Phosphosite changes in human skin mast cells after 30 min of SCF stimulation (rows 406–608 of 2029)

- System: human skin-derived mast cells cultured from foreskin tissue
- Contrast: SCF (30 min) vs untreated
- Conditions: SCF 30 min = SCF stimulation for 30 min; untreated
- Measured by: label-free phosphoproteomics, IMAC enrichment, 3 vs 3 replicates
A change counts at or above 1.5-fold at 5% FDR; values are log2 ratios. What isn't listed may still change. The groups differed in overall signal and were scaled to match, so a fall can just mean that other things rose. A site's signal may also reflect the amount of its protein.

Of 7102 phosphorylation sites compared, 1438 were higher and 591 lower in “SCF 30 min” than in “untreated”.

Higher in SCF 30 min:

| Gene | Residue | Accession | Name | Log2 fold change |
| --- | --- | --- | --- | --- |
| NEK1 | S868 | Q96PY6 | Serine/threonine-protein kinase Nek1 | +3.0 |
| FAM162A | S13 | Q96A26 | Protein FAM162A | +3.0 |
| LMNB1 | T20 | P20700 | Lamin-B1 | +3.0 |
| REPS1 | S143 | Q96D71 | RalBP1-associated Eps domain-containing protein 1 | +3.0 |
| TBC1D5 | S539 | Q92609 | TBC1 domain family member 5 | +3.0 |
| DLC1 | S566 | Q96QB1 | Rho GTPase-activating protein 7 | +3.0 |
| MEPCE | S152 | Q7L2J0 | 7SK snRNA methylphosphate capping enzyme | +3.0 |
| NCBP1 | S22 | Q09161 | Nuclear cap-binding protein subunit 1 | +3.0 |
| TRIM33 | S1119 | Q9UPN9 | E3 ubiquitin-protein ligase TRIM33 | +3.0 |
| STX7 | S129 | O15400 | Syntaxin-7 | +3.0 |
| GAB2 | S623 | Q9UQC2 | GRB2-associated-binding protein 2 | +3.0 |
| LAT2 | S125 | Q9GZY6 | Linker for activation of T-cells family member 2 | +2.9 |
| EVL | S260 | Q9UI08 | Ena/VASP-like protein | +2.9 |
| LBH | S63 | Q53QV2 | Protein LBH | +2.9 |
| PPP1R18 | S432 | Q6NYC8 | Phostensin | +2.9 |
| PALM2AKAP2 | S979 | Q9Y2D5 | PALM2-AKAP2 fusion protein | +2.9 |
| AHNAK | S559 | Q09666 | Neuroblast differentiation-associated protein AHNAK | +2.9 |
| CHAMP1 | S603 | Q96JM3 | Chromosome alignment-maintaining phosphoprotein 1 | +2.9 |
| AGAP1 | S422 | Q9UPQ3 | Arf-GAP with GTPase, ANK repeat and PH domain-containing protein 1 | +2.9 |
| ZZZ3 | S113 | Q8IYH5 | ZZ-type zinc finger-containing protein 3 | +2.9 |
| NAPRT | S537 | Q6XQN6 | Nicotinate phosphoribosyltransferase | +2.9 |
| ABRAXAS2 | S280 | Q15018 | BRISC complex subunit Abraxas 2 | +2.9 |
| LIMD1 | S277 | Q9UGP4 | LIM domain-containing protein 1 | +2.9 |
| NUP188 | S1717 | Q5SRE5 | Nucleoporin NUP188 | +2.9 |
| REM1 | S18 | O75628 | GTP-binding protein REM 1 | +2.8 |
| PPFIBP2 | S329 | Q8ND30 | Liprin-beta-2 | +2.8 |
| PRRC2A | S761 | P48634 | Protein PRRC2A | +2.8 |
| RAI1 | S1311 | A0A1W2PQJ7 | Retinoic acid-induced protein 1 | +2.8 |
| ARHGAP25 | S533 | P42331 | Rho GTPase-activating protein 25 | +2.8 |
| HDAC1 | S406 | Q13547 | Histone deacetylase 1 | +2.8 |
| EPB41L1 | S544 | Q9H4G0 | Band 4.1-like protein 1 | +2.8 |
| SHANK2 | S455 | Q9UPX8 | SH3 and multiple ankyrin repeat domains protein 2 | +2.8 |
| AHNAK | S4850 | Q09666 | Neuroblast differentiation-associated protein AHNAK | +2.8 |
| RAP1GAP2 | T593 | Q684P5 | Rap1 GTPase-activating protein 2 | +2.8 |
| AHNAK | S5552 | Q09666 | Neuroblast differentiation-associated protein AHNAK | +2.8 |
| LAX1 | S115 | Q8IWV1 | Lymphocyte transmembrane adapter 1 | +2.8 |
| EP400P1/EP400 | S304 | Q6ZTU2 | Putative EP400-like protein | +2.8 |
| DAP | S3 | P51397 | Death-associated protein 1 | +2.7 |
| PLIN3 | S130 | O60664 | Perilipin-3 | +2.7 |
| PDS5B | S1257 | Q9NTI5 | Sister chromatid cohesion protein PDS5 homolog B | +2.7 |
| SPAG9 | T217 | O60271 | C-Jun-amino-terminal kinase-interacting protein 4 | +2.7 |
| REM1 | S24 | O75628 | GTP-binding protein REM 1 | +2.7 |
| AKAP13 | S2398 | Q12802 | A-kinase anchor protein 13 | +2.7 |
| SLC30A6 | S382 | Q6NXT4 | Zinc transporter 6 | +2.7 |
| DTX3L | S202 | Q8TDB6 | E3 ubiquitin-protein ligase DTX3L | +2.7 |
| ARHGEF2 | S956 | Q92974 | Rho guanine nucleotide exchange factor 2 | +2.7 |
| CRACR2A | S473 | Q9BSW2 | EF-hand calcium-binding domain-containing protein 4B | +2.7 |
| PPP1R10 | S313 | Q96QC0 | Serine/threonine-protein phosphatase 1 regulatory subunit 10 | +2.7 |
| ZC3HC1 | S370 | Q86WB0 | Nuclear-interacting partner of ALK | +2.7 |
| ZFR | S1054 | Q96KR1 | Zinc finger RNA-binding protein | +2.7 |
| TP53BP1 | S366 | Q12888 | TP53-binding protein 1 | +2.7 |
| ZC3HC1 | S344 | Q86WB0 | Nuclear-interacting partner of ALK | +2.7 |
| PRRC2A | S1219 | P48634 | Protein PRRC2A | +2.7 |
| APOBR | S973 | A0A4V7I447 | Apolipoprotein B receptor | +2.7 |
| CCDC88B | S1475 | A6NC98 | Coiled-coil domain-containing protein 88B | +2.7 |
| THRAP3 | S575 | Q9Y2W1 | Thyroid hormone receptor-associated protein 3 | +2.7 |
| ABL2 | S936 | P42684 | Tyrosine-protein kinase ABL2 | +2.7 |
| AHNAK | S5448 | Q09666 | Neuroblast differentiation-associated protein AHNAK | +2.7 |
| GBE1 | T6 | Q04446 | 1,4-alpha-glucan-branching enzyme | +2.7 |
| INTS10 | S231 | Q9NVR2 | Integrator complex subunit 10 | +2.7 |
| AHNAK | S3426 | Q09666 | Neuroblast differentiation-associated protein AHNAK | +2.6 |
| APBB1IP | S526 | Q7Z5R6 | Amyloid beta A4 precursor protein-binding family B member 1-interacting protein | +2.6 |
| CIC | S1514 | Q96RK0 | Protein capicua homolog | +2.6 |
| NUP214 | T437 | P35658 | Nuclear pore complex protein Nup214 | +2.6 |
| SCRIB | S1500 | A0A0G2JMS7 | Protein scribble homolog | +2.6 |
| CHAMP1 | S382 | Q96JM3 | Chromosome alignment-maintaining phosphoprotein 1 | +2.6 |
| ZFP91-CNTF | S82 | A0A0A6YYC7 | E3 ubiquitin-protein ligase ZFP91 | +2.6 |
| ZZEF1 | S1518 | O43149 | Zinc finger ZZ-type and EF-hand domain-containing protein 1 | +2.6 |

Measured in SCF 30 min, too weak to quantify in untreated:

| Symbol | Residue | Accession | Protein name | Replicates detected |
| --- | --- | --- | --- | --- |
| WDR33 | S1279 | Q9C0J8 | pre-mRNA 3' end processing protein WDR33 | 3/3 |
| RICTOR | T1135 | Q6R327 | Rapamycin-insensitive companion of mTOR | 3/3 |
| SYTL2 | S437 | Q9HCH5 | Synaptotagmin-like protein 2 | 3/3 |
| SAMD14 | S84 | Q8IZD0 | Sterile alpha motif domain-containing protein 14 | 3/3 |
| RPS6KA4 | S347 | O75676 | Ribosomal protein S6 kinase | 3/3 |
| C16orf86 | S114 | Q6ZW13 | Uncharacterized protein C16orf86 | 3/3 |
| CEP43 | S160 | O95684 | Centrosomal protein 43 | 3/3 |
| EPB41L2 | S58 | O43491 | Band 4.1-like protein 2 | 3/3 |
| DNTTIP2 | S74 | Q5QJE6 | Deoxynucleotidyltransferase terminal-interacting protein 2 | 3/3 |
| CRKL | Y105 | P46109 | Crk-like protein | 3/3 |
| MGA | S449 | Q8IWI9 | MAX gene-associated protein | 3/3 |
| LAT | S41 | O43561 | Linker for activation of T-cells family member 1 | 3/3 |
| C9orf72 | S9 | Q96LT7 | Protein C9orf72 | 3/3 |
| STIM2 | S697 | Q9P246 | Stromal interaction molecule 2 | 3/3 |
| VWA5A | S294 | O00534 | von Willebrand factor A domain-containing protein 5A | 3/3 |
| ATP13A5 | T715 | Q4VNC0 | Probable cation-transporting ATPase 13A5 | 3/3 |
| TPR | T2137 | P12270 | Nucleoprotein TPR | 3/3 |
| OXR1 | S307 | Q8N573 | Oxidation resistance protein 1 | 3/3 |
| PARVB | S54 | Q9HBI1 | Beta-parvin | 3/3 |
| AGAP1 | S605 | Q9UPQ3 | Arf-GAP with GTPase, ANK repeat and PH domain-containing protein 1 | 3/3 |
| ACIN1 | S815 | Q9UKV3 | Apoptotic chromatin condensation inducer in the nucleus | 3/3 |
| METTL1 | S27 | Q9UBP6 | tRNA (guanine-N(7)-)-methyltransferase | 3/3 |
| CIC | S555 | Q96RK0 | Protein capicua homolog | 3/3 |
| TBC1D2 | T186 | Q9BYX2 | TBC1 domain family member 2A | 3/3 |
| PLSCR5 | S267 | A0PG75 | Phospholipid scramblase family member 5 | 3/3 |
| GAB2 | Y643 | Q9UQC2 | GRB2-associated-binding protein 2 | 3/3 |
| HOMEZ | S339 | Q8IX15 | Homeobox and leucine zipper protein Homez | 3/3 |
| ABI1 | S216 | Q8IZP0 | Abl interactor 1 | 3/3 |
| RIC1 | S1017 | Q4ADV7 | RAB6A-GEF complex partner protein 1 | 3/3 |
| SPHK2 | S484 | Q9NRA0 | Sphingosine kinase 2 | 3/3 |
| NUP153 | S614 | P49790 | Nuclear pore complex protein Nup153 | 3/3 |
| IRS2 | S679 | Q9Y4H2 | Insulin receptor substrate 2 | 3/3 |
| KBTBD6 | Y195 | Q86V97 | Kelch repeat and BTB domain-containing protein 6 | 3/3 |
| FAM21A | S1025 | E7ESD2 | WASH complex subunit FAM21A | 3/3 |
| BRD3 | S281 | Q15059 | Bromodomain-containing protein 3 | 3/3 |
| HDAC10 | S368 | Q969S8 | Histone deacetylase 10 | 3/3 |
| LRRC41 | S326 and/or T327 | Q15345 | Leucine-rich repeat-containing protein 41 | 3/3 |
| ZC3H11B/ZC3H11A | S760 | A0A1B0GTU1 | Zinc finger CCCH domain-containing protein 11B | 3/3 |
| EIF4EBP2 | S65 | Q13542 | Eukaryotic translation initiation factor 4E-binding protein 2 | 3/3 |
| NCOR1 | S509 | O75376 | Nuclear receptor corepressor 1 | 3/3 |
| TMF1 | S72 | P82094 | TATA element modulatory factor | 3/3 |
| BIN2 | S263 | A0A0A0MT10 | Bridging integrator 2 | 3/3 |
| MGA | S1195 | Q8IWI9 | MAX gene-associated protein | 3/3 |
| TEX2 | S222 | Q8IWB9 | Testis-expressed protein 2 | 3/3 |
| CYB5B | S23 | O43169 | Cytochrome b5 type B | 3/3 |
| STAT3 | Y705 | P40763 | Signal transducer and activator of transcription 3 | 3/3 |
| SZT2 | S1642 | Q5T011 | KICSTOR complex protein SZT2 | 3/3 |
| TTC39B | S120 | Q5VTQ0 | Tetratricopeptide repeat protein 39B | 3/3 |
| RPS6KA3/RPS6KA1 | T577 | P51812 | Ribosomal protein S6 kinase alpha-3 | 3/3 |
| NDRG1 | S330 | Q92597 | Protein NDRG1 | 3/3 |
| AHNAK2 | S5714 | Q8IVF2 | Protein AHNAK2 | 3/3 |
| NCKAP5L | S577 | Q9HCH0 | Nck-associated protein 5-like | 3/3 |
| RPTOR | S696 | Q8N122 | Regulatory-associated protein of mTOR | 3/3 |
| TOP2B | S1476 | Q02880 | DNA topoisomerase 2-beta | 3/3 |
| BSDC1 | S235 | Q9NW68 | BSD domain-containing protein 1 | 3/3 |
| SF3B2 | S343 | Q13435 | Splicing factor 3B subunit 2 | 3/3 |
| CIC | S1855 | Q96RK0 | Protein capicua homolog | 3/3 |
| PEX19 | S35 | P40855 | Peroxisomal biogenesis factor 19 | 3/3 |
| AHNAK | T4430 | Q09666 | Neuroblast differentiation-associated protein AHNAK | 3/3 |
| PELP1 | T647 | Q8IZL8 | Proline-, glutamic acid- and leucine-rich protein 1 | 3/3 |
| ADAT1 | S227 | Q9BUB4 | tRNA-specific adenosine deaminase 1 | 3/3 |
| ARID4B | S666 | Q4LE39 | AT-rich interactive domain-containing protein 4B | 3/3 |
| SAMD14 | S92 | Q8IZD0 | Sterile alpha motif domain-containing protein 14 | 3/3 |
| ACACA | S29 | Q13085 | Acetyl-CoA carboxylase 1 | 3/3 |
| TAF9 | S149 | Q16594 | Transcription initiation factor TFIID subunit 9 | 3/3 |
| mkl1 | S546 | W0Z7M9 | MKL/myocardin-like protein 1 | 3/3 |
| MARK2 | S400 | Q7KZI7 | Serine/threonine-protein kinase MARK2 | 3/3 |
| COMMD3-BMI1 | S459 | R4GMX3 | Polycomb complex protein BMI-1 | 3/3 |

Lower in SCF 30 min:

| Gene | Site | Protein id | Name | Log2 fold change |
| --- | --- | --- | --- | --- |
| ARFGEF1 | S52 | Q9Y6D6 | Brefeldin A-inhibited guanine nucleotide-exchange protein 1 | -1.7 |
| TFE3 | S556 | P19532 | Transcription factor E3 | -1.7 |
| ARHGAP30 | S384 | Q7Z6I6 | Rho GTPase-activating protein 30 | -1.7 |
| CASC3 | S363 | O15234 | Protein CASC3 | -1.7 |
| EPB41L1 | T550 | Q9H4G0 | Band 4.1-like protein 1 | -1.7 |
| SRRM2 | S2694 | Q9UQ35 | Serine/arginine repetitive matrix protein 2 | -1.7 |
| RAB44 | S745 | Q7Z6P3 | Ras-related protein Rab-44 | -1.6 |
| SRRM2 | S1444 | Q9UQ35 | Serine/arginine repetitive matrix protein 2 | -1.6 |
| APPL1 | S401 | Q9UKG1 | DCC-interacting protein 13-alpha | -1.6 |
| ZYX | S259 | Q15942 | Zyxin | -1.6 |
| FYB1 | S573 | O15117 | FYN-binding protein 1 | -1.6 |
| HYCC1 | S433 | Q9BYI3 | Hyccin | -1.6 |
| PLEKHO2 | S439 | Q8TD55 | Pleckstrin homology domain-containing family O member 2 | -1.6 |
| TNS1 | S1281 | Q9HBL0 | Tensin-1 | -1.6 |
| MYO9B | S1356 | Q13459 | Unconventional myosin-IXb | -1.6 |
| TANC1 | S1503 | Q9C0D5 | Protein TANC1 | -1.6 |
| ABI2 | S368 | Q9NYB9 | Abl interactor 2 | -1.6 |
| SCRIB | S1427 | A0A0G2JMS7 | Protein scribble homolog | -1.6 |
| PIKFYVE | S1754 | Q9Y2I7 | 1-phosphatidylinositol 3-phosphate 5-kinase | -1.6 |
| FYTTD1 | S23 | Q96QD9 | UAP56-interacting factor | -1.6 |
| NHSL3 | S858 | Q9P206 | NHS-like protein 3 | -1.6 |
| RPS6KA4 | S745 | O75676 | Ribosomal protein S6 kinase | -1.6 |
| WDR44 | T219 | Q5JSH3 | WD repeat-containing protein 44 | -1.6 |
| CCT8 | S537 | P50990 | T-complex protein 1 subunit theta | -1.6 |
| CRTC3 | S4 | Q6UUV7 | CREB-regulated transcription coactivator 3 | -1.6 |
| SRGAP2 | S427 | O75044 | SLIT-ROBO Rho GTPase-activating protein 2 | -1.6 |
| RNF214 | S511 | Q8ND24 | RING finger protein 214 | -1.5 |
| SNAP29 | S78 | O95721 | Synaptosomal-associated protein 29 | -1.5 |
| TMCO4 | S171 and/or S177 | Q5TGY1 | Transmembrane and coiled-coil domain-containing protein 4 | -1.5 |
| CD274 | S283 | Q9NZQ7 | Programmed cell death 1 ligand 1 | -1.5 |
| VAV1 | S780 | P15498 | Proto-oncogene vav | -1.5 |
| TBC1D4 | S591 | O60343 | TBC1 domain family member 4 | -1.5 |
| EIF4G2 | T508 | P78344 | Eukaryotic translation initiation factor 4 gamma 2 | -1.5 |
| LIMK1 | S310 | P53667 | LIM domain kinase 1 | -1.5 |
| EIF4G2 | S395 | P78344 | Eukaryotic translation initiation factor 4 gamma 2 | -1.5 |
| DCP1A | S523 | Q9NPI6 | mRNA-decapping enzyme 1A | -1.5 |
| SETD1B | S994 | A0A0A0MQV9 | Histone-lysine N-methyltransferase | -1.5 |
| CHD9 | S2079 | Q3L8U1 | Chromodomain-helicase-DNA-binding protein 9 | -1.5 |
| CCDC185 | T422 and/or Y430 | Q8N715 | Coiled-coil domain-containing protein 185 | -1.5 |
| PDHA1 | S232 | P08559 | Pyruvate dehydrogenase E1 component subunit alpha, somatic form, mitochondrial | -1.5 |
| BAIAP2 | S366 | Q9UQB8 | BAR/IMD domain-containing adapter protein 2 | -1.5 |
| EPB41L4A | Y113 | Q9HCS5 | Band 4.1-like protein 4A | -1.5 |
| PAG1 | S150 | Q9NWQ8 | Phosphoprotein associated with glycosphingolipid-enriched microdomains 1 | -1.5 |
| DPF2 | S142 | Q92785 | Zinc finger protein ubi-d4 | -1.5 |
| PPFIA1 | S763 | Q13136 | Liprin-alpha-1 | -1.5 |
| CASC3 | S148 | O15234 | Protein CASC3 | -1.5 |
| ARHGEF40 | S986 | Q8TER5 | Rho guanine nucleotide exchange factor 40 | -1.5 |
| FILIP1L | T994 | Q4L180 | Filamin A-interacting protein 1-like | -1.5 |
| METTL3 | S50 | Q86U44 | N(6)-adenosine-methyltransferase catalytic subunit METTL3 | -1.5 |
| MARCKS | S147 | P29966 | Myristoylated alanine-rich C-kinase substrate | -1.5 |
| SRSF6 | S316 | Q13247 | Serine/arginine-rich splicing factor 6 | -1.5 |
| SRSF1 | S199 | Q07955 | Serine/arginine-rich splicing factor 1 | -1.5 |
| BARGIN/SH3BP1 | S552 | Q6ZT62 | Bargin | -1.5 |
| ZNF316 | S112 | A6NFI3 | Zinc finger protein 316 | -1.5 |
| BASP1 | T31 | P80723 | Brain acid soluble protein 1 | -1.5 |
| ANKS1A | S647 | Q92625 | Ankyrin repeat and SAM domain-containing protein 1A | -1.5 |
| ZFYVE26 | S297 | Q68DK2 | Zinc finger FYVE domain-containing protein 26 | -1.5 |
| GTF3C1 | S1068 | Q12789 | General transcription factor 3C polypeptide 1 | -1.5 |
| SRSF1 | S201 | Q07955 | Serine/arginine-rich splicing factor 1 | -1.5 |
| CD2AP | S510 | Q9Y5K6 | CD2-associated protein | -1.4 |
| RAP1GAP2 | S600 | Q684P5 | Rap1 GTPase-activating protein 2 | -1.4 |
| STIM1 | S575 | Q13586 | Stromal interaction molecule 1 | -1.4 |
| SNAP29 | S77 | O95721 | Synaptosomal-associated protein 29 | -1.4 |
| SF3B1 | T296 | O75533 | Splicing factor 3B subunit 1 | -1.4 |
| VCPIP1 | S997 | Q96JH7 | Deubiquitinating protein VCPIP1 | -1.4 |
| ARHGAP45 | S23 | Q92619 | Rho GTPase-activating protein 45 | -1.4 |
| TMEM245 | S332 | Q9H330 | Transmembrane protein 245 | -1.4 |